# Macaca fascicularis CRK, CRK proto-oncogene, adaptor protein

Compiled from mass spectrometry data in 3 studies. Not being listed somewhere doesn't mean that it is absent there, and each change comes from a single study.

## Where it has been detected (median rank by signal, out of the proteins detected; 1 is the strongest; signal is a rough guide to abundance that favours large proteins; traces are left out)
- spinal cord | no. 1400 of 5200 (1 study)
- cerebral cortex | no. 1500 of 5300 (1 study)
- liver | no. 2200 of 4300 (1 study)

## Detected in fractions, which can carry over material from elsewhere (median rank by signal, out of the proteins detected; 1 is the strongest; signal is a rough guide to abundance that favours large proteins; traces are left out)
- cerebral cortex, synaptosomes | no. 1000 of 7900 (1 study)